## Oryza sativa Metalloenzyme domain-containing protein (OsJ_36365)

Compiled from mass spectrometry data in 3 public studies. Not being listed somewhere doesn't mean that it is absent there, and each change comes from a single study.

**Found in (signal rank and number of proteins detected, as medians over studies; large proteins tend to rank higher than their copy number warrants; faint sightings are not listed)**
seed	no. 930 of 6000 (1 study)
cultured cells	no. 840 of 1900 (1 study)
leaf	no. 2300 of 7700 (2 studies, 1500 to 3100)

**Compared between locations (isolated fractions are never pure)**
Oryza sativa | seed vs leaf | 1.9× higher (n=3)